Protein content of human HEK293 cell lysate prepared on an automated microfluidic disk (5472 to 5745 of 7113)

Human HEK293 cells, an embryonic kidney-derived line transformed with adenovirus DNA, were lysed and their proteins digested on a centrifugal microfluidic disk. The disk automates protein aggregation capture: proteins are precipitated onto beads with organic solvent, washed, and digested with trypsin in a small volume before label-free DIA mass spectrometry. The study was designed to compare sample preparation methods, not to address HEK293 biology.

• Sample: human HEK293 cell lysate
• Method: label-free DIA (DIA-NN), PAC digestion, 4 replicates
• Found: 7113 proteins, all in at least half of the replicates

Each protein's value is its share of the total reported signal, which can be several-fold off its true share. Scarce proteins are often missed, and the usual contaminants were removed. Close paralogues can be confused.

| gene | accession | protein name | amount (ppm) | detected in |
| --- | --- | --- | --- | --- |
| MTMR6 | Q9Y217 | Phosphatidylinositol-3,5-bisphosphate 3-phosphatase MTMR6 | 9.9 | 4/4 |
| GPC6 | Q9Y625 | Glypican-6 | 9.9 | 4/4 |
| PLIN2 | Q99541 | Perilipin-2 | 9.9 | 4/4 |
| NEXN | Q0ZGT2 | Nexilin | 9.9 | 4/4 |
| DPH7 | Q9BTV6 | Diphthine methyltransferase | 9.9 | 4/4 |
| TEDC1 | Q86SX3 | Tubulin epsilon and delta complex protein 1 | 9.9 | 4/4 |
| PANK2 | Q9BZ23 | Pantothenate kinase 2, mitochondrial | 9.9 | 4/4 |
| SP2 | Q02086 | Transcription factor Sp2 | 9.9 | 4/4 |
| GATA4 | P43694 | Transcription factor GATA-4 | 9.9 | 4/4 |
| PTCD1 | O75127 | Pentatricopeptide repeat-containing protein 1, mitochondrial | 9.9 | 4/4 |
| TIAM1 | Q13009 | Rho guanine nucleotide exchange factor TIAM1 | 9.8 | 4/4 |
| GDPGP1 | Q6ZNW5 | GDP-D-glucose phosphorylase 1 | 9.8 | 4/4 |
| TMEM201 | Q5SNT2 | Transmembrane protein 201 | 9.8 | 4/4 |
| FAIM | Q9NVQ4 | Fas apoptotic inhibitory molecule 1 | 9.8 | 4/4 |
| KDM1B | Q8NB78 | Lysine-specific histone demethylase 2 | 9.8 | 4/4 |
| TAF2 | Q6P1X5 | Transcription initiation factor TFIID subunit 2 | 9.8 | 4/4 |
| FCHO2 | Q0JRZ9 | F-BAR domain only protein 2 | 9.8 | 4/4 |
| KCT2 | Q8NC54 | Keratinocyte-associated transmembrane protein 2 | 9.8 | 4/4 |
| LGALSL | Q3ZCW2 | Galectin-related protein | 9.8 | 4/4 |
| TAF5L | O75529 | TAF5-like RNA polymerase II p300/CBP-associated factor-associated factor 65 kDa subunit 5L | 9.8 | 4/4 |
| DECR2 | Q9NUI1 | Peroxisomal 2,4-dienoyl-CoA reductase [(3E)-enoyl-CoA-producing] | 9.8 | 4/4 |
| PTTG1 | O95997 | Securin | 9.8 | 4/4 |
| R3HCC1 | Q9Y3T6 | R3H and coiled-coil domain-containing protein 1 | 9.8 | 4/4 |
| DMWD | Q09019 | Dystrophia myotonica WD repeat-containing protein | 9.7 | 4/4 |
| PPP6R2 | O75170 | Serine/threonine-protein phosphatase 6 regulatory subunit 2 | 9.7 | 4/4 |
| RNF213 | Q63HN8 | E3 ubiquitin-protein ligase RNF213 | 9.7 | 4/4 |
| DNAAF3 | Q8N9W5 | Dynein axonemal assembly factor 3 | 9.7 | 4/4 |
| LRIF1 | Q5T3J3 | Ligand-dependent nuclear receptor-interacting factor 1 | 9.7 | 4/4 |
| NMT2 | O60551 | Glycylpeptide N-tetradecanoyltransferase 2 | 9.7 | 4/4 |
| KIF1C | O43896 | Kinesin-like protein KIF1C | 9.7 | 4/4 |
| MZT2A | Q6P582 | Mitotic-spindle organizing protein 2A | 9.7 | 4/4 |
| MAP9 | Q49MG5 | Microtubule-associated protein 9 | 9.7 | 4/4 |
| COMTD1 | Q86VU5 | Catechol O-methyltransferase domain-containing protein 1 | 9.7 | 4/4 |
| PIP5K1C | O60331 | Phosphatidylinositol 4-phosphate 5-kinase type-1 gamma | 9.7 | 4/4 |
| ACD | Q96AP0 | Adrenocortical dysplasia protein homolog | 9.7 | 4/4 |
| RASAL2 | Q9UJF2 | Ras GTPase-activating protein nGAP | 9.7 | 4/4 |
| ATF3 | P18847 | Cyclic AMP-dependent transcription factor ATF-3 | 9.7 | 4/4 |
| LGALS7 | P47929 | Galectin-7 | 9.7 | 3/4 |
| USP25 | Q9UHP3 | Ubiquitin carboxyl-terminal hydrolase 25 | 9.7 | 4/4 |
| BCL9 | O00512 | B-cell CLL/lymphoma 9 protein | 9.7 | 4/4 |
| VPS37A | Q8NEZ2 | Vacuolar protein sorting-associated protein 37A | 9.6 | 4/4 |
| STAT2 | P52630 | Signal transducer and activator of transcription 2 | 9.6 | 4/4 |
| OBSL1 | O75147 | Obscurin-like protein 1 | 9.6 | 4/4 |
| KYAT1 | Q16773 | Kynurenine--oxoglutarate transaminase 1 | 9.6 | 4/4 |
| DTNBP1 | Q96EV8 | Dysbindin | 9.6 | 4/4 |
| BORCS7 | Q96B45 | BLOC-1-related complex subunit 7 | 9.6 | 4/4 |
| ODR4 | Q5SWX8 | Protein odr-4 homolog | 9.6 | 4/4 |
| PAIP1 | Q9H074 | Polyadenylate-binding protein-interacting protein 1 | 9.6 | 4/4 |
| TRIM4 | Q9C037 | E3 ubiquitin-protein ligase TRIM4 | 9.6 | 4/4 |
| MTHFSD | Q2M296 | Methenyltetrahydrofolate synthase domain-containing protein | 9.6 | 4/4 |
| HERC1 | Q15751 | Probable E3 ubiquitin-protein ligase HERC1 | 9.6 | 4/4 |
| YBEY | P58557 | Endoribonuclease YbeY | 9.6 | 4/4 |
| TIMM10B | Q9Y5J6 | Mitochondrial import inner membrane translocase subunit Tim10 B | 9.6 | 4/4 |
| MT-ATP6 | P00846 | ATP synthase F(0) complex subunit a | 9.6 | 4/4 |
| ARNT | P27540 | Aryl hydrocarbon receptor nuclear translocator | 9.6 | 4/4 |
| ZFAND6 | Q6FIF0 | AN1-type zinc finger protein 6 | 9.6 | 4/4 |
| CNOT6 | Q9ULM6 | CCR4-NOT transcription complex subunit 6 | 9.6 | 4/4 |
| COMMD8 | Q9NX08 | COMM domain-containing protein 8 | 9.6 | 4/4 |
| TADA2B | Q86TJ2 | Transcriptional adapter 2-beta | 9.6 | 4/4 |
| HSD17B11 | Q8NBQ5 | Estradiol 17-beta-dehydrogenase 11 | 9.6 | 4/4 |
| AP1G2 | O75843 | AP-1 complex subunit gamma-like 2 | 9.6 | 4/4 |
| RFK | Q969G6 | Riboflavin kinase | 9.5 | 4/4 |
| MLLT1 | Q03111 | Protein ENL | 9.5 | 4/4 |
| CEBPB | P17676 | CCAAT/enhancer-binding protein beta | 9.5 | 4/4 |
| FOXF1 | Q12946 | Forkhead box protein F1 | 9.5 | 4/4 |
| SLC20A1 | Q8WUM9 | Sodium-dependent phosphate transporter 1 | 9.5 | 4/4 |
| B3GLCT | Q6Y288 | Beta-1,3-glucosyltransferase | 9.5 | 4/4 |
| TMOD2 | Q9NZR1 | Tropomodulin-2 | 9.5 | 4/4 |
| DDX11 | Q96FC9 | ATP-dependent DNA helicase DDX11 | 9.5 | 4/4 |
| FIGNL1 | Q6PIW4 | Fidgetin-like protein 1 | 9.5 | 4/4 |
| PPIC | P45877 | Peptidyl-prolyl cis-trans isomerase C | 9.5 | 4/4 |
| N4BP2 | Q86UW6 | NEDD4-binding protein 2 | 9.5 | 4/4 |
| S100A8 | P05109 | Protein S100-A8 | 9.5 | 3/4 |
| TNFRSF10B | O14763 | Tumor necrosis factor receptor superfamily member 10B | 9.5 | 4/4 |
| PLEKHA1 | Q9HB21 | Pleckstrin homology domain-containing family A member 1 | 9.5 | 4/4 |
| XPO6 | Q96QU8 | Exportin-6 | 9.4 | 4/4 |
| OTUD3 | Q5T2D3 | OTU domain-containing protein 3 | 9.4 | 4/4 |
| RNF34 | Q969K3 | E3 ubiquitin-protein ligase RNF34 | 9.4 | 4/4 |
| PCDH9 | Q9HC56 | Protocadherin-9 | 9.4 | 4/4 |
| PARVB | Q9HBI1 | Beta-parvin | 9.4 | 4/4 |
| CCDC8 | Q9H0W5 | Coiled-coil domain-containing protein 8 | 9.4 | 4/4 |
| SELENON | Q9NZV5 | Selenoprotein N | 9.4 | 4/4 |
| DCLK1 | O15075 | Serine/threonine-protein kinase DCLK1 | 9.4 | 4/4 |
| CTDNEP1 | O95476 | CTD nuclear envelope phosphatase 1 | 9.4 | 4/4 |
| ZDHHC13 | Q8IUH4 | Palmitoyltransferase ZDHHC13 | 9.4 | 4/4 |
| CASP9 | P55211 | Caspase-9 | 9.4 | 4/4 |
| FUT8 | Q9BYC5 | Alpha-(1,6)-fucosyltransferase | 9.4 | 4/4 |
| ZNF689 | Q96CS4 | Zinc finger protein 689 | 9.4 | 4/4 |
| MFSD1 | Q9H3U5 | Lysosomal dipeptide transporter MFSD1 | 9.4 | 4/4 |
| CLYBL | Q8N0X4 | Citramalyl-CoA lyase, mitochondrial | 9.4 | 4/4 |
| CYTH1 | Q15438 | Cytohesin-1 | 9.4 | 4/4 |
| POMP | Q9Y244 | Proteasome maturation protein | 9.4 | 4/4 |
| RNF170 | Q96K19 | E3 ubiquitin-protein ligase RNF170 | 9.4 | 4/4 |
| TTC7B | Q86TV6 | Tetratricopeptide repeat protein 7B | 9.4 | 4/4 |
| ZFTRAF1 | P0DTL6 | Zinc finger TRAF-type-containing protein 1 | 9.4 | 4/4 |
| YPEL5 | P62699 | Protein yippee-like 5 | 9.4 | 4/4 |
| LATS1 | O95835 | Serine/threonine-protein kinase LATS1 | 9.3 | 4/4 |
| KIAA0930 | Q6ICG6 | Uncharacterized protein KIAA0930 | 9.3 | 4/4 |
| EXOC6B | Q9Y2D4 | Exocyst complex component 6B | 9.3 | 4/4 |
| ESPL1 | Q14674 | Separin | 9.3 | 4/4 |
| ALKBH3 | Q96Q83 | Alpha-ketoglutarate-dependent dioxygenase alkB homolog 3 | 9.3 | 4/4 |
| LMBRD2 | Q68DH5 | G-protein coupled receptor-associated protein LMBRD2 | 9.3 | 4/4 |
| FKBPL | Q9UIM3 | FK506-binding protein-like | 9.3 | 4/4 |
| ALG13 | Q9NP73 | UDP-N-acetylglucosamine transferase subunit ALG13 | 9.3 | 4/4 |
| AP5Z1 | O43299 | AP-5 complex subunit zeta-1 | 9.3 | 4/4 |
| BTN2A1 | Q7KYR7 | Butyrophilin subfamily 2 member A1 | 9.3 | 4/4 |
| APOL2 | Q9BQE5 | Apolipoprotein L2 | 9.3 | 4/4 |
| FBXL18 | Q96ME1 | F-box/LRR-repeat protein 18 | 9.3 | 4/4 |
| GCC1 | Q96CN9 | GRIP and coiled-coil domain-containing protein 1 | 9.2 | 4/4 |
| BTBD2 | Q9BX70 | BTB/POZ domain-containing protein 2 | 9.2 | 4/4 |
| TMBIM6 | P55061 | Bax inhibitor 1 | 9.2 | 4/4 |
| CNPY4 | Q8N129 | Protein canopy homolog 4 | 9.2 | 4/4 |
| MGRN1 | O60291 | E3 ubiquitin-protein ligase MGRN1 | 9.2 | 4/4 |
| USP4 | Q13107 | Ubiquitin carboxyl-terminal hydrolase 4 | 9.2 | 4/4 |
| PWWP2A | Q96N64 | PWWP domain-containing protein 2A | 9.2 | 4/4 |
| KCTD3 | Q9Y597 | BTB/POZ domain-containing protein KCTD3 | 9.2 | 4/4 |
| ZDHHC17 | Q8IUH5 | Palmitoyltransferase ZDHHC17 | 9.2 | 4/4 |
| PIAS4 | Q8N2W9 | E3 SUMO-protein ligase PIAS4 | 9.2 | 4/4 |
| TAF3 | Q5VWG9 | Transcription initiation factor TFIID subunit 3 | 9.2 | 4/4 |
| AKAP10 | O43572 | A-kinase anchor protein 10, mitochondrial | 9.2 | 4/4 |
| CEP44 | Q9C0F1 | Centrosomal protein of 44 kDa | 9.2 | 4/4 |
| COL14A1 | Q05707 | Collagen alpha-1(XIV) chain | 9.2 | 4/4 |
| TAF5 | Q15542 | Transcription initiation factor TFIID subunit 5 | 9.2 | 4/4 |
| CDK8 | P49336 | Cyclin-dependent kinase 8 | 9.2 | 4/4 |
| HOXD13 | P35453 | Homeobox protein Hox-D13 | 9.2 | 4/4 |
| EAF1 | Q96JC9 | ELL-associated factor 1 | 9.2 | 4/4 |
| SERINC1 | Q9NRX5 | Serine incorporator 1 | 9.2 | 4/4 |
| DENND1A | Q8TEH3 | DENN domain-containing protein 1A | 9.1 | 4/4 |
| FKRP | Q9H9S5 | Ribitol 5-phosphate transferase FKRP | 9.1 | 4/4 |
| FAM171A2 | A8MVW0 | Protein FAM171A2 | 9.1 | 4/4 |
| SIKE1 | Q9BRV8 | Suppressor of IKBKE 1 | 9.1 | 4/4 |
| UBE2F | Q969M7 | NEDD8-conjugating enzyme UBE2F | 9.1 | 4/4 |
| CDK5RAP1 | Q96SZ6 | Mitochondrial tRNA methylthiotransferase CDK5RAP1 | 9.1 | 4/4 |
| SPECC1 | Q5M775 | Cytospin-B | 9.1 | 4/4 |
| SPICE1 | Q8N0Z3 | Spindle and centriole-associated protein 1 | 9.1 | 4/4 |
| MYO5A | Q9Y4I1 | Unconventional myosin-Va | 9.1 | 4/4 |
| H2BC18 | Q5QNW6 | Histone H2B type 2-F | 9.1 | 4/4 |
| CCNY | Q8ND76 | Cyclin-Y | 9.1 | 4/4 |
| FBLIM1 | Q8WUP2 | Filamin-binding LIM protein 1 | 9.1 | 4/4 |
| CDAN1 | Q8IWY9 | Codanin-1 | 9.1 | 4/4 |
| PYGO2 | Q9BRQ0 | Pygopus homolog 2 | 9.1 | 4/4 |
| SNX7 | Q9UNH6 | Sorting nexin-7 | 9.1 | 4/4 |
| LIN54 | Q6MZP7 | Protein lin-54 homolog | 9.1 | 4/4 |
| NCOA7 | Q8NI08 | Nuclear receptor coactivator 7 | 9.1 | 4/4 |
| WWP2 | O00308 | NEDD4-like E3 ubiquitin-protein ligase WWP2 | 9.1 | 4/4 |
| TAOK3 | Q9H2K8 | Serine/threonine-protein kinase TAO3 | 9 | 4/4 |
| TIMM17A | Q99595 | Mitochondrial import inner membrane translocase subunit Tim17-A | 9 | 4/4 |
| SLC16A10 | Q8TF71 | Monocarboxylate transporter 10 | 9 | 4/4 |
| PPP3CB | P16298 | Serine/threonine-protein phosphatase 2B catalytic subunit beta isoform | 9 | 4/4 |
| ATP1A3 | P13637 | Sodium/potassium-transporting ATPase subunit alpha-3 | 9 | 4/4 |
| TRIM2 | Q9C040 | Tripartite motif-containing protein 2 | 9 | 4/4 |
| CBR4 | Q8N4T8 | 3-oxoacyl-[acyl-carrier-protein] reductase | 9 | 4/4 |
| DYNC2I1 | Q8WVS4 | Cytoplasmic dynein 2 intermediate chain 1 | 9 | 4/4 |
| SSBP3 | Q9BWW4 | Single-stranded DNA-binding protein 3 | 9 | 4/4 |
| CECR2 | Q9BXF3 | Chromatin remodeling regulator CECR2 | 9 | 4/4 |
| NLRX1 | Q86UT6 | NLR family member X1 | 9 | 4/4 |
| SLC26A6 | Q9BXS9 | Solute carrier family 26 member 6 | 9 | 4/4 |
| DGKZ | Q13574 | Diacylglycerol kinase zeta | 9 | 4/4 |
| PHACTR2 | O75167 | Phosphatase and actin regulator 2 | 9 | 4/4 |
| MIS18A | Q9NYP9 | Protein Mis18-alpha | 9 | 4/4 |
| TYW3 | Q6IPR3 | tRNA wybutosine-synthesizing protein 3 homolog | 9 | 4/4 |
| RNF123 | Q5XPI4 | E3 ubiquitin-protein ligase RNF123 | 9 | 4/4 |
| NOVA2 | Q9UNW9 | RNA-binding protein Nova-2 | 9 | 4/4 |
| SMARCAL1 | Q9NZC9 | SWI/SNF-related matrix-associated actin-dependent regulator of chromatin subfamily A-like protein 1 | 9 | 4/4 |
| NEURL4 | Q96JN8 | Neuralized-like protein 4 | 9 | 4/4 |
| ATP7B | P35670 | Copper-transporting ATPase 2 | 9 | 4/4 |
| TASOR2 | Q5VWN6 | Protein TASOR 2 | 9 | 4/4 |
| RIPK2 | O43353 | Receptor-interacting serine/threonine-protein kinase 2 | 9 | 4/4 |
| AUTS2 | Q8WXX7 | Autism susceptibility gene 2 protein | 9 | 4/4 |
| MFAP3 | P55082 | Microfibril-associated glycoprotein 3 | 9 | 4/4 |
| SMG5 | Q9UPR3 | Nonsense-mediated mRNA decay factor SMG5 | 9 | 4/4 |
| ARHGEF10 | O15013 | Rho guanine nucleotide exchange factor 10 | 8.9 | 4/4 |
| BCKDHB | P21953 | 2-oxoisovalerate dehydrogenase subunit beta, mitochondrial | 8.9 | 4/4 |
| GMEB1 | Q9Y692 | Glucocorticoid modulatory element-binding protein 1 | 8.9 | 4/4 |
| ZNF385A | Q96PM9 | Zinc finger protein 385A | 8.9 | 4/4 |
| CLK3 | P49761 | Dual specificity protein kinase CLK3 | 8.9 | 4/4 |
| EIF4EBP2 | Q13542 | Eukaryotic translation initiation factor 4E-binding protein 2 | 8.9 | 4/4 |
| DONSON | Q9NYP3 | Protein downstream neighbor of Son | 8.9 | 4/4 |
| MAD2L1BP | Q15013 | MAD2L1-binding protein | 8.9 | 4/4 |
| HEXIM2 | Q96MH2 | Protein HEXIM2 | 8.9 | 4/4 |
| DYM | Q7RTS9 | Dymeclin | 8.9 | 4/4 |
| CTIF | O43310 | CBP80/20-dependent translation initiation factor | 8.9 | 4/4 |
| STK32C | Q86UX6 | Serine/threonine-protein kinase 32C | 8.9 | 4/4 |
| CENPU | Q71F23 | Centromere protein U | 8.9 | 4/4 |
| CEP135 | Q66GS9 | Centrosomal protein of 135 kDa | 8.9 | 4/4 |
| PPP1R13L | Q8WUF5 | RelA-associated inhibitor | 8.9 | 4/4 |
| ETFRF1 | Q6IPR1 | Electron transfer flavoprotein regulatory factor 1 | 8.9 | 4/4 |
| TAF1C | Q15572 | TATA box-binding protein-associated factor RNA polymerase I subunit C | 8.9 | 4/4 |
| MOCS1 | Q9NZB8 | Molybdenum cofactor biosynthesis protein 1 | 8.8 | 4/4 |
| TNRC18 | O15417 | Trinucleotide repeat-containing gene 18 protein | 8.8 | 4/4 |
| PEX1 | O43933 | Peroxisomal ATPase PEX1 | 8.8 | 4/4 |
| CROT | Q9UKG9 | Peroxisomal carnitine O-octanoyltransferase | 8.8 | 4/4 |
| RNF169 | Q8NCN4 | E3 ubiquitin-protein ligase RNF169 | 8.8 | 4/4 |
| CENPS | Q8N2Z9 | Centromere protein S | 8.8 | 4/4 |
| SH3KBP1 | Q96B97 | SH3 domain-containing kinase-binding protein 1 | 8.8 | 4/4 |
| NR2C2AP | Q86WQ0 | Nuclear receptor 2C2-associated protein | 8.8 | 4/4 |
| FLCN | Q8NFG4 | Folliculin | 8.8 | 4/4 |
| ZNF330 | Q9Y3S2 | Zinc finger protein 330 | 8.8 | 4/4 |
| TRAPPC11 | Q7Z392 | Trafficking protein particle complex subunit 11 | 8.8 | 4/4 |
| RIOK2 | Q9BVS4 | Serine/threonine-protein kinase RIO2 | 8.8 | 4/4 |
| ARMC9 | Q7Z3E5 | LisH domain-containing protein ARMC9 | 8.8 | 4/4 |
| PDCD7 | Q8N8D1 | Programmed cell death protein 7 | 8.8 | 4/4 |
| WDR45 | Q9Y484 | WD repeat domain phosphoinositide-interacting protein 4 | 8.8 | 4/4 |
| GUK1 | Q16774 | Guanylate kinase | 8.8 | 4/4 |
| FGF2 | P09038 | Fibroblast growth factor 2 | 8.8 | 4/4 |
| SFXN3 | Q9BWM7 | Sideroflexin-3 | 8.8 | 4/4 |
| RFXANK | O14593 | DNA-binding protein RFXANK | 8.8 | 4/4 |
| CASP8 | Q14790 | Caspase-8 | 8.8 | 4/4 |
| RCOR3 | Q9P2K3 | REST corepressor 3 | 8.8 | 4/4 |
| SMG6 | Q86US8 | Telomerase-binding protein EST1A | 8.7 | 4/4 |
| TECPR2 | O15040 | Tectonin beta-propeller repeat-containing protein 2 | 8.7 | 4/4 |
| SHC1 | P29353 | SHC-transforming protein 1 | 8.7 | 4/4 |
| PPP2R5A | Q15172 | Serine/threonine-protein phosphatase 2A 56 kDa regulatory subunit alpha isoform | 8.7 | 4/4 |
| ACTR3B | Q9P1U1 | Actin-related protein 3B | 8.7 | 4/4 |
| WASH6P | Q9NQA3 | WAS protein family homolog 6 | 8.7 | 4/4 |
| PCBP3 | P57721 | Poly(rC)-binding protein 3 | 8.7 | 4/4 |
| GPS2 | Q13227 | G protein pathway suppressor 2 | 8.7 | 4/4 |
| ANGEL2 | Q5VTE6 | Protein angel homolog 2 | 8.7 | 4/4 |
| TTF1 | Q15361 | Transcription termination factor 1 | 8.7 | 4/4 |
| GNG4 | P50150 | Guanine nucleotide-binding protein G(I)/G(S)/G(O) subunit gamma-4 | 8.7 | 4/4 |
| PHC1 | P78364 | Polyhomeotic-like protein 1 | 8.7 | 4/4 |
| IVNS1ABP | Q9Y6Y0 | Influenza virus NS1A-binding protein | 8.7 | 4/4 |
| FAM117B | Q6P1L5 | Protein FAM117B | 8.7 | 4/4 |
| MED11 | Q9P086 | Mediator of RNA polymerase II transcription subunit 11 | 8.7 | 4/4 |
| FAM193A | P78312 | Protein FAM193A | 8.7 | 4/4 |
| RICTOR | Q6R327 | Rapamycin-insensitive companion of mTOR | 8.6 | 4/4 |
| MAPK8 | P45983 | Mitogen-activated protein kinase 8 | 8.6 | 4/4 |
| MMS22L | Q6ZRQ5 | Protein MMS22-like | 8.6 | 4/4 |
| ZFHX3 | Q15911 | Zinc finger homeobox protein 3 | 8.6 | 4/4 |
| BCL7C | Q8WUZ0 | B-cell CLL/lymphoma 7 protein family member C | 8.6 | 4/4 |
| KEAP1 | Q14145 | Kelch-like ECH-associated protein 1 | 8.6 | 4/4 |
| LZTS2 | Q9BRK4 | Leucine zipper putative tumor suppressor 2 | 8.6 | 4/4 |
| RAB11FIP5 | Q9BXF6 | Rab11 family-interacting protein 5 | 8.6 | 4/4 |
| BRF1 | Q92994 | Transcription factor IIIB 90 kDa subunit | 8.6 | 4/4 |
| HJURP | Q8NCD3 | Holliday junction recognition protein | 8.6 | 4/4 |
| AKT2 | P31751 | RAC-beta serine/threonine-protein kinase | 8.6 | 4/4 |
| PXN | P49023 | Paxillin | 8.6 | 4/4 |
| AMZ2 | Q86W34 | Archaemetzincin-2 | 8.6 | 4/4 |
| WDSUB1 | Q8N9V3 | WD repeat, SAM and U-box domain-containing protein 1 | 8.6 | 4/4 |
| ANKRD50 | Q9ULJ7 | Ankyrin repeat domain-containing protein 50 | 8.6 | 4/4 |
| POLR3H | Q9Y535 | DNA-directed RNA polymerase III subunit RPC8 | 8.6 | 4/4 |
| TMEM245 | Q9H330 | Transmembrane protein 245 | 8.6 | 4/4 |
| ARRDC1 | Q8N5I2 | Arrestin domain-containing protein 1 | 8.6 | 4/4 |
| BET1 | O15155 | BET1 homolog | 8.6 | 4/4 |
| NBAS | A2RRP1 | NBAS subunit of NRZ tethering complex | 8.5 | 4/4 |
| IFIT5 | Q13325 | Interferon-induced protein with tetratricopeptide repeats 5 | 8.5 | 4/4 |
| PRMT9 | Q6P2P2 | Protein arginine N-methyltransferase 9 | 8.5 | 4/4 |
| MKLN1 | Q9UL63 | Muskelin | 8.5 | 4/4 |
| CDK16 | Q00536 | Cyclin-dependent kinase 16 | 8.5 | 4/4 |
| RMND5A | Q9H871 | E3 ubiquitin-protein transferase RMND5A | 8.5 | 4/4 |
| PBXIP1 | Q96AQ6 | Pre-B-cell leukemia transcription factor-interacting protein 1 | 8.5 | 4/4 |
| PISD | Q9UG56 | Phosphatidylserine decarboxylase proenzyme, mitochondrial | 8.5 | 4/4 |
| MARF1 | Q9Y4F3 | Meiosis regulator and mRNA stability factor 1 | 8.5 | 4/4 |
| MTRR | Q9UBK8 | Methionine synthase reductase | 8.5 | 4/4 |
| AZGP1 | P25311 | Zinc-alpha-2-glycoprotein | 8.5 | 4/4 |
| CD58 | P19256 | Lymphocyte function-associated antigen 3 | 8.5 | 4/4 |
| SNTB1 | Q13884 | Beta-1-syntrophin | 8.5 | 4/4 |
| NAF1 | Q96HR8 | H/ACA ribonucleoprotein complex non-core subunit NAF1 | 8.5 | 4/4 |
| RARS2 | Q5T160 | Probable arginine--tRNA ligase, mitochondrial | 8.5 | 4/4 |
| RBM23 | Q86U06 | Probable RNA-binding protein 23 | 8.5 | 4/4 |
| ITGA1 | P56199 | Integrin alpha-1 | 8.5 | 4/4 |
| TLN2 | Q9Y4G6 | Talin-2 | 8.5 | 4/4 |
| ERBB2 | P04626 | Receptor tyrosine-protein kinase erbB-2 | 8.4 | 4/4 |
| SNX29 | Q8TEQ0 | Sorting nexin-29 | 8.4 | 4/4 |
| ERO1B | Q86YB8 | ERO1-like protein beta | 8.4 | 4/4 |
| ASB3 | Q9Y575 | Ankyrin repeat and SOCS box protein 3 | 8.4 | 4/4 |
| OIP5 | O43482 | Protein Mis18-beta | 8.4 | 4/4 |
| NCK2 | O43639 | Cytoplasmic protein NCK2 | 8.4 | 4/4 |
| XRCC3 | O43542 | DNA repair protein XRCC3 | 8.4 | 4/4 |
| PAIP2B | Q9ULR5 | Polyadenylate-binding protein-interacting protein 2B | 8.4 | 4/4 |
| MPDZ | O75970 | Multiple PDZ domain protein | 8.4 | 4/4 |
| TRAPPC2 | P0DI81 | Trafficking protein particle complex subunit 2 | 8.4 | 4/4 |
| SLC30A7 | Q8NEW0 | Zinc transporter 7 | 8.4 | 4/4 |
| DVL3 | Q92997 | Segment polarity protein dishevelled homolog DVL-3 | 8.3 | 4/4 |